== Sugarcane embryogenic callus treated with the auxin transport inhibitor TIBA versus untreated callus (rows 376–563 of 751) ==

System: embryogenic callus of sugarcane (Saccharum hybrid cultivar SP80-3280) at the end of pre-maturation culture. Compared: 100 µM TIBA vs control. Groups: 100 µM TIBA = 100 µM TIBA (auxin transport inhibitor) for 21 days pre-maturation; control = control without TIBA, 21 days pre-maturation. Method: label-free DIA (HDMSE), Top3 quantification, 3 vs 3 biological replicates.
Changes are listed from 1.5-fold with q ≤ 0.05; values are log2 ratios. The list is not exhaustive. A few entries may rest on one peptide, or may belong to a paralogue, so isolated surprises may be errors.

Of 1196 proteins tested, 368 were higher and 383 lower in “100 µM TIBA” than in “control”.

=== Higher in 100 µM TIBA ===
- Sspon.01G0028230-2B, ATP-sulfurylase 3, chloroplastic | +1.4, 3/3 agree
- Sspon.06G0004770-1A, ATP synthase subunit d, mitochondrial | +1.4, 3/3 agree
- Sspon.03G0032860-1B, 10-deacetylbaccatin III-10-O-acetyl transferase | +1.4, 3/3 agree
- Sspon.07G0012320-1A, phospholipase A1-II 7 | +1.4, 3/3 agree
- Sspon.05G0015190-3C, arginase 1, mitochondrial | +1.4, 3/3 agree
- Sspon.01G0024710-1A, Threonine--tRNA ligase mitochondrial 1 | +1.4, 3/3 agree
- Sspon.02G0041800-2C, xylanase inhibitor protein 1-like | +1.4, 3/3 agree
- Sspon.02G0015440-1P, probable acyl-activating enzyme 17, peroxisomal | +1.4, 3/3 agree
- Sspon.01G0009220-2P, peroxidase 2 | +1.3, 3/3 agree
- Sspon.03G0044930-1D, cell division cycle 5-like protein | +1.3, 3/3 agree
- Sspon.03G0002780-3C, acyl-coenzyme A oxidase 3, peroxisomal-like | +1.3, 3/3 agree
- Sspon.03G0015030-1A, peroxidase 1-like | +1.3, 3/3 agree
- Sspon.03G0027260-1B, 6-phosphogluconate dehydrogenase, decarboxylating 1 | +1.3, 3/3 agree
- Sspon.05G0018290-2P, calcium-dependent protein kinase 28 | +1.3, 3/3 agree
- Sspon.07G0021630-1B, Aspartic proteinase A1 | +1.3, 3/3 agree
- Sspon.01G0025010-3C, glycine-rich RNA-binding protein 2 | +1.3, 3/3 agree
- Sspon.01G0012260-2B, EF hand family protein | +1.3, 3/3 agree
- Sspon.01G0051970-1P, heat shock cognate 70 kDa protein 2 | +1.3, 3/3 agree
- Sspon.01G0023340-1T, protein Z | +1.3, 3/3 agree
- Sspon.04G0015280-1A, Coatomer subunit beta'-3 | +1.3, 3/3 agree
- Sspon.02G0012610-1A, glucose-6-phosphate isomerase 1, chloroplastic | +1.3, 3/3 agree
- Sspon.05G0027810-1B, heat shock protein 82 | +1.3, 3/3 agree
- Sspon.05G0023980-1B, lysine-specific histone demethylase 1 homolog 3 | +1.3, 3/3 agree
- Sspon.04G0001460-1A, transmembrane 9 superfamily member 11-like | +1.3, 3/3 agree
- Sspon.01G0039030-1B, calcium-transporting ATPase 4, endoplasmic reticulum-type | +1.3, 3/3 agree
- Sspon.03G0005810-1A, chorismate mutase1 | +1.3, 3/3 agree
- Sspon.02G0016040-1P, Hypersensitive-induced response protein 1 | +1.2, 3/3 agree
- Sspon.08G0003790-3C, putative alpha-glucosidase | +1.2, 3/3 agree
- Sspon.06G0000430-1A, putative nitronate monooxygenase | +1.2, 3/3 agree
- Sspon.01G0026140-2B, succinate dehydrogenase subunit 5, mitochondrial | +1.2, 3/3 agree
- Sspon.06G0027900-1B, probable glutathione S-transferase GSTU6 | +1.2, 3/3 agree
- Sspon.06G0019020-3C, glucan endo-1,3-beta-glucosidase-like | +1.2, 3/3 agree
- Sspon.07G0008260-1A, pyruvate orthophosphate dikinase | +1.2, 3/3 agree
- Sspon.06G0013830-1A, Serine hydroxymethyltransferase 4 | +1.2, 3/3 agree
- Sspon.03G0009080-1A, Glutamate synthase 1 | +1.2, 3/3 agree
- Sspon.04G0014600-1A, citrate synthase, glyoxysomal-like | +1.2, 3/3 agree
- Sspon.06G0009790-1A, putative aconitate hydratase, cytoplasmic | +1.2, 3/3 agree
- Sspon.07G0008410-3C, chitinase 2-like | +1.2, 3/3 agree
- Sspon.03G0010040-1P, isocitrate dehydrogenase | +1.2, 3/3 agree
- Sspon.01G0037840-1B, asparagine synthetase | +1.2, 3/3 agree
- Sspon.04G0015680-1A, DNA damage-inducible protein 1 | +1.2, 3/3 agree
- Sspon.05G0008110-3C, protein HEAT INTOLERANT 4-like | +1.1, 3/3 agree
- Sspon.01G0006300-2B, glucan endo-1,3-beta-glucosidase 3 | +1.1, 2/2 agree
- Sspon.08G0011600-1A, alpha/beta-Hydrolases superfamily protein | +1.1, 3/3 agree
- Sspon.01G0022960-1A, probable UDP-arabinopyranose mutase 1 | +1.1, 3/3 agree
- Sspon.02G0007500-1A, probable inactive purple acid phosphatase 1 | +1.1, 3/3 agree
- Sspon.06G0001460-1A | +1.1, 3/3 agree
- Sspon.01G0030300-1A, thioredoxin H-type 5 | +1.1, 3/3 agree
- Sspon.04G0019560-2B, 3-isopropylmalate dehydratase large subunit | +1.1, 3/3 agree
- Sspon.04G0021340-4D, heat shock 70 kDa protein BIP1 | +1.1, 3/3 agree
- Sspon.07G0021630-2D, Aspartic proteinase A1 | +1.1, 3/3 agree
- Sspon.05G0007550-1A, 2,3-dimethylmalate lyase-like | +1.1, 3/3 agree
- Sspon.03G0011500-1A, putative cytochrome c oxidase subunit 5b-like | +1.1, 3/3 agree
- Sspon.08G0011590-2B, acyl-peptide hydrolase-like | +1.1, 3/3 agree
- Sspon.01G0003310-1A, 1,2-dihydroxy-3-keto-5-methylthiopentene dioxygenase homolog 2 | +1.1, 3/3 agree
- Sspon.05G0025240-2C, ras-related protein Rab-2-B | +1.1, 3/3 agree
- Sspon.04G0010540-1A, probable glutathione S-transferase GSTF1 | +1.1, 3/3 agree
- Sspon.02G0034390-1B, eukaryotic peptide chain release factor subunit 1-3-like | +1.1, 3/3 agree
- Sspon.05G0001300-1P, cysteine protease 1 precursor | +1.1, 3/3 agree
- Sspon.02G0042210-1B, Ubiquitin carboxyl-terminal hydrolase 13 | +1.1, 3/3 agree
- Sspon.08G0002660-2B, peroxidase 16 | +1.1, 3/3 agree
- Sspon.08G0021760-2C, pyrophosphate--fructose 6-phosphate 1-phosphotransferase subunit beta-like | +1.1, 3/3 agree
- Sspon.03G0014110-1A, glutathione S-transferase 4 | +1.1, 3/3 agree
- Sspon.04G0017180-1A, V-type proton ATPase catalytic subunit A | +1.1, 3/3 agree
- Sspon.05G0030020-1B, stem-specific protein TSJT1-like | +1.1, 3/3 agree
- Sspon.01G0007760-1A, glutamine synthetase root isozyme 5 | +1.1, 3/3 agree
- Sspon.06G0027590-1B, basic 7S globulin | +1.0, 3/3 agree
- Sspon.07G0014420-1A, isovaleryl-CoA dehydrogenase, mitochondrial | +1.0, 3/3 agree
- Sspon.03G0029260-1B, Actin-7 | +1.0, 3/3 agree
- Sspon.07G0011420-1A, NADP-dependent malic enzyme, chloroplastic | +1.0, 3/3 agree
- Sspon.03G0017040-2B, UBP1-associated protein 2A | +1.0, 3/3 agree
- Sspon.06G0005380-2C, Carbohydrate-binding-like fold | +1.0, 3/3 agree
- Sspon.07G0007390-1A, patellin-3 isoform X2 | +1.0, 3/3 agree
- Sspon.01G0025920-1A, beta-glucosidase 8 | +1.0, 3/3 agree
- Sspon.02G0005080-1P, eukaryotic translation initiation factor 2 subunit gamma | +1.0, 3/3 agree
- Sspon.04G0003970-1A, dihydropyrimidine dehydrogenase (NADP(+)), chloroplastic | +1.0, 3/3 agree
- Sspon.03G0000580-1A, dolichyl-diphosphooligosaccharide--protein glycosyltransferase subunit 2 | +1.0, 3/3 agree
- Sspon.04G0004050-2B, glutamine synthetase cytosolic isozyme 1-1 | +1.0, 3/3 agree
- Sspon.01G0047810-1B, probable acylpyruvase FAHD2, mitochondrial isoform X1 | +1.0, 3/3 agree
- Sspon.02G0003400-2B, alanine aminotransferase 2 | +1.0, 3/3 agree
- Sspon.02G0028800-1A, ATP-citrate synthase alpha chain protein 3 | +1.0, 3/3 agree
- Sspon.08G0014240-1A, peroxisomal acyl-coenzyme A oxidase 1-like | +1.0, 3/3 agree
- Sspon.04G0025950-2C, Nuclear transport factor 2 (NTF2) family protein with RNA binding (RRM-RBD-RNP motifs) domain | +1.0, 3/3 agree
- Sspon.04G0009330-2B, glycerophosphodiester phosphodiesterase GDPDL3 | +1.0, 3/3 agree
- Sspon.02G0023950-2B, ML domain protein | +1.0, 3/3 agree
- Sspon.01G0049620-1P, UDP-glucose 6-dehydrogenase 5 | +1.0, 3/3 agree
- Sspon.04G0002700-1A, importin subunit beta-1 | +1.0, 3/3 agree
- Sspon.01G0006050-1A, UDP-glucose 6-dehydrogenase 4 | +1.0, 3/3 agree
- Sspon.07G0017060-3D, 2-isopropylmalate synthase 1 chloroplastic | +1.0, 3/3 agree
- Sspon.04G0011690-1A, Isoleucine--tRNA ligase cytoplasmic | +1.0, 3/3 agree
- Sspon.04G0011700-2D, Peroxidase 2 | +0.9, 3/3 agree
- Sspon.03G0018970-1A, fructose-bisphosphate aldolase 3, chloroplastic | +0.9, 3/3 agree
- Sspon.02G0007140-1A, ras-related protein RABH1b | +0.9, 3/3 agree
- Sspon.07G0002110-1A, ras-related protein RABA1f | +0.9, 3/3 agree

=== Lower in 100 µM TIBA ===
- Sspon.06G0005670-1A, NADP-dependent glyceraldehyde-3-phosphate dehydrogenase | -1.4, 3/3 agree
- Sspon.02G0028010-3C, bifunctional 3-dehydroquinate dehydratase/shikimate dehydrogenase, chloroplastic isoform X3 | -1.4, 3/3 agree
- Sspon.07G0005790-1A, pyruvate decarboxylase 1 | -1.4, 3/3 agree
- Sspon.07G0000790-2C, Pseudouridine synthase family protein | -1.4, 3/3 agree
- Sspon.02G0008020-1P, SUMO-activating enzyme subunit 2 | -1.4, 3/3 agree
- Sspon.04G0010820-2C, N-carbamoylputrescine amidase | -1.3, 3/3 agree
- Sspon.01G0024930-1P, globulin-1 S allele-like | -1.3, 3/3 agree
- Sspon.04G0011250-1A, Peptidyl-prolyl cis-trans isomerase | -1.3, 3/3 agree
- Sspon.01G0029070-1A, tubulin alpha-3 chain | -1.3, 3/3 agree
- Sspon.08G0017570-1B, peptidyl-prolyl cis-trans isomerase CYP19-4-like isoform X2 | -1.3, 3/3 agree
- Sspon.03G0023320-4D, phosphoribosylaminoimidazole carboxylase family protein / AIR carboxylase family protein | -1.3, 2/2 agree
- Sspon.06G0025370-1B, 14-3-3-like protein GF14-D | -1.3, 3/3 agree
- Sspon.04G0014930-1A, elongation factor 1-gamma 2 | -1.3, 3/3 agree
- Sspon.01G0015220-3D, inositol-tetrakisphosphate 1-kinase 1 | -1.3, 3/3 agree
- Sspon.02G0032270-1A, Malate dehydrogenase, glyoxysomal | -1.3, 3/3 agree
- Sspon.06G0012920-3C, squamous cell carcinoma antigen recognized by T-cells 3 | -1.3, 3/3 agree
- Sspon.02G0027260-1T, 40S ribosomal protein S9-2-like | -1.3, 3/3 agree
- Sspon.07G0019530-1A, probable L-ascorbate peroxidase 6, chloroplastic/mitochondrial | -1.3, 3/3 agree
- Sspon.01G0045300-1B, probable N-acetyl-gamma-glutamyl-phosphate reductase, chloroplastic isoform X1 | -1.3, 3/3 agree
- Sspon.01G0005520-1A, 40S ribosomal protein S3a | -1.3, 3/3 agree
- Sspon.03G0032470-2C, probable aldo-keto reductase 1 | -1.3, 3/3 agree
- Sspon.01G0032970-2D, 26S proteasome non-ATPase regulatory subunit 12 homolog A-like | -1.3, 3/3 agree
- Sspon.05G0003770-1A, 60S ribosomal protein L7-3-like | -1.3, 3/3 agree
- Sspon.02G0023360-4D, tryptophan synthase alpha chain | -1.3, 3/3 agree
- Sspon.05G0013180-1A, eukaryotic translation initiation factor 3 subunit H | -1.3, 3/3 agree
- Sspon.02G0013570-2B, protein disulfide isomerase-like 2-3 | -1.3, 3/3 agree
- Sspon.02G0004530-4D, succinate--CoA ligase | -1.3, 3/3 agree
- Sspon.04G0010390-4P, probable L-ascorbate peroxidase 7, chloroplastic | -1.2, 3/3 agree
- Sspon.03G0010040-2B, cytosolic isocitrate dehydrogenase | -1.2, 3/3 agree
- Sspon.06G0014050-2B, DNA replication licensing factor MCM2 | -1.2, 3/3 agree
- Sspon.07G0003280-2B, mitochondrial outer membrane protein porin 2-like | -1.2, 3/3 agree
- Sspon.02G0018120-2B, DNA-directed RNA polymerases II, IV and V subunit 3 | -1.2, 2/2 agree
- Sspon.06G0015890-1A, putative H/ACA ribonucleoprotein complex subunit 1-like protein 1 | -1.2, 3/3 agree
- Sspon.08G0008980-1A, damage-control phosphatase At2g17340-like | -1.2, 3/3 agree
- Sspon.03G0011410-1A, peroxiredoxin-2C | -1.2, 3/3 agree
- Sspon.02G0053370-1C, methyl-CpG-binding domain-containing protein 11-like | -1.2, 3/3 agree
- Sspon.01G0003170-1A, phosphoserine aminotransferase 1, chloroplastic-like | -1.2, 3/3 agree
- Sspon.06G0013080-2B, KH domain-containing protein | -1.2, 3/3 agree
- Sspon.07G0031390-2D, PLASMODESMATA CALLOSE-BINDING PROTEIN 2 | -1.2, 3/3 agree
- Sspon.04G0017180-2P, V-type proton ATPase catalytic subunit A | -1.2, 3/3 agree
- Sspon.08G0028780-1D, 3-hydroxyisobutyryl-CoA hydrolase-like protein 3, mitochondrial isoform X2 | -1.2, 3/3 agree
- Sspon.03G0000790-2C, fructose-bisphosphate aldolase, cytoplasmic isozyme | -1.2, 3/3 agree
- Sspon.05G0007860-1A, la protein 1 | -1.2, 3/3 agree
- Sspon.02G0027750-1A, heat shock protein 90-6, mitochondrial | -1.2, 3/3 agree
- Sspon.01G0004230-3D, Multiple organellar RNA editing factor 8, chloroplastic/mitochondrial | -1.2, 3/3 agree
- Sspon.02G0022460-2P, 40S ribosomal protein S2-3 | -1.1, 3/3 agree
- Sspon.02G0011690-1A, eukaryotic translation initiation factor 3 subunit C | -1.1, 3/3 agree
- Sspon.02G0026030-1A, eukaryotic translation initiation factor 5A-1/2 | -1.1, 3/3 agree
- Sspon.01G0026830-1A, probable inactive receptor kinase RLK902 | -1.1, 3/3 agree
- Sspon.08G0013240-1A, 60S ribosomal protein L9 | -1.1, 3/3 agree
- Sspon.08G0013780-1A, proteasome subunit alpha type-4-2 | -1.1, 3/3 agree
- Sspon.06G0011180-1A, Aldolase superfamily protein | -1.1, 3/3 agree
- Sspon.08G0000620-4D, DNA-binding protein MNB1B | -1.1, 3/3 agree
- Sspon.02G0022460-2B, 40S ribosomal protein S2-3 | -1.1, 3/3 agree
- Sspon.07G0011660-1A, 60S ribosomal protein L13-2 | -1.1, 3/3 agree
- Sspon.01G0053990-1C, 26S proteasome non-ATPase regulatory subunit 13 homolog B-like | -1.1, 3/3 agree
- Sspon.06G0032650-2D, 40S ribosomal protein S5 | -1.1, 3/3 agree
- Sspon.07G0010760-1A, DNA replication licensing factor MCM6 | -1.1, 3/3 agree
- Sspon.05G0022650-2C, UBP1-associated protein 2A | -1.1, 3/3 agree
- Sspon.05G0000820-2B, pyruvate kinase, cytosolic isozyme | -1.1, 3/3 agree
- Sspon.01G0024940-3D, UDP-sulfoquinovose synthase, chloroplastic | -1.1, 3/3 agree
- Sspon.01G0038840-1B, Imidazole glycerol phosphate synthase hisHF, chloroplastic | -1.0, 3/3 agree
- Sspon.01G0024520-1P, 5-methyltetrahydropteroyltriglutamate--homocysteine methyltransferase 1 | -1.0, 3/3 agree
- Sspon.02G0018980-1A, 28 kDa ribonucleoprotein, chloroplastic | -1.0, 2/2 agree
- Sspon.07G0002130-3C, Guanylate-binding family protein | -1.0, 3/3 agree
- Sspon.03G0016270-1A, tubulin beta-5 chain | -1.0, 3/3 agree
- Sspon.04G0014520-1A, 60S ribosomal protein L11 | -1.0, 2/2 agree
- Sspon.04G0007050-2B, Ubiquitin carboxyl-terminal hydrolase 3 | -1.0, 3/3 agree
- Sspon.07G0002130-2B, Guanylate-binding family protein | -1.0, 3/3 agree
- Sspon.08G0006290-4D, serine/threonine-protein phosphatase 2A 65 kDa regulatory subunit A beta isoform isoform X1 | -1.0, 3/3 agree
- Sspon.01G0004170-1A, adenylosuccinate synthetase 1, chloroplastic | -1.0, 3/3 agree
- Sspon.04G0015770-2C, fumarylacetoacetase | -1.0, 3/3 agree
- Sspon.06G0008900-1A, 3-hydroxyacyl-[acyl-carrier-protein] dehydratase FabZ-like | -1.0, 3/3 agree
- Sspon.01G0020070-1A, Protein TIC110 chloroplastic | -1.0, 3/3 agree
- Sspon.01G0008650-1A, Mitochondrial import receptor subunit TOM40-1 | -1.0, 3/3 agree
- Sspon.02G0001270-1P, stress-related protein | -1.0, 3/3 agree
- Sspon.02G0013220-1P, alpha-amylase isozyme 3D | -1.0, 3/3 agree
- Sspon.08G0001270-2B, endoplasmin homolog | -1.0, 3/3 agree
- Sspon.03G0029220-1B, VAMP-like protein YKT61 | -1.0, 3/3 agree
- Sspon.05G0019670-1P, Pyruvate kinase 1, cytosolic | -1.0, 3/3 agree
- Sspon.03G0033360-1B, probable anion transporter 4, chloroplastic | -1.0, 3/3 agree
- Sspon.01G0026900-1A, NADH dehydrogenase [ubiquinone] iron-sulfur protein 1, mitochondrial | -1.0, 3/3 agree
- Sspon.08G0000910-1A, endochitinase A-like | -0.9, 3/3 agree
- Sspon.04G0017520-1A, tubulin beta chain | -0.9, 3/3 agree
- Sspon.08G0003610-2B, 60S ribosomal protein L27 | -0.9, 2/2 agree
- Sspon.04G0016470-1A, peptidyl-prolyl cis-trans isomerase | -0.9, 3/3 agree
- Sspon.07G0009240-1A, elongation factor 1-alpha | -0.9, 3/3 agree
- Sspon.06G0009170-2B, 26S proteasome non-ATPase regulatory subunit 8 homolog A | -0.9, 3/3 agree
- Sspon.05G0002010-1A, putative glucose-6-phosphate 1-epimerase | -0.9, 3/3 agree
- Sspon.07G0016410-2B, photosynthetic NDH subunit of lumenal location 5, chloroplastic | -0.9, 3/3 agree
- Sspon.04G0022010-3D, serine carboxypeptidase 24 | -0.9, 3/3 agree
- Sspon.03G0031100-1B, phosphoenolpyruvate carboxylase, housekeeping isozyme | -0.9, 3/3 agree
- Sspon.01G0006740-1A, 40S ribosomal protein S3a | -0.9, 3/3 agree
- Sspon.07G0003170-1A, 60S ribosomal protein L28-1-like | -0.9, 3/3 agree